**Fxr2, fragile X mental retardation syndrome-related protein 2 in Cavia porcellus [XP_003466298.1]**

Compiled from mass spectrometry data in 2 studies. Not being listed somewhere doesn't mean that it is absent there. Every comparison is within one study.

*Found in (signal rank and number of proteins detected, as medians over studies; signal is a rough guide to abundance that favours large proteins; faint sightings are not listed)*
  retina	#1600 of 6600 (1 study)
  choroid	#2200 of 6700 (1 study)
  sclera	#3200 of 6100 (1 study)

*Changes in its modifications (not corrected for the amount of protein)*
  S438 phosphorylation (XP_003466298.1): left ventricle free wall of guinea pig hearts; aortic constriction plus isoproterenol heart failure vs sham control: 2.1× higher (n=4)
  S438 phosphorylation (XP_003466298.1): left ventricle free wall of guinea pig hearts; SB p38 inhibitor treatment vs no inhibitor, both in aortic constriction plus isoproterenol heart failure: 1.9× lower (n=4)
  S446 phosphorylation (XP_003466298.1): left ventricle free wall of guinea pig hearts; aortic constriction plus isoproterenol heart failure vs sham control: 1.6× lower (n=4)
  S446 phosphorylation (XP_003466298.1): left ventricle free wall of guinea pig hearts; SB p38 inhibitor treatment vs no inhibitor, both in aortic constriction plus isoproterenol heart failure: 1.5× higher (n=4)
  S452 phosphorylation (XP_003466298.1): left ventricle free wall of guinea pig hearts; aortic constriction plus isoproterenol heart failure vs sham control: 1.6× higher (n=4)
  S452 phosphorylation (XP_003466298.1): left ventricle free wall of guinea pig hearts; SB p38 inhibitor treatment vs no inhibitor, both in aortic constriction plus isoproterenol heart failure: 2× lower (n=4)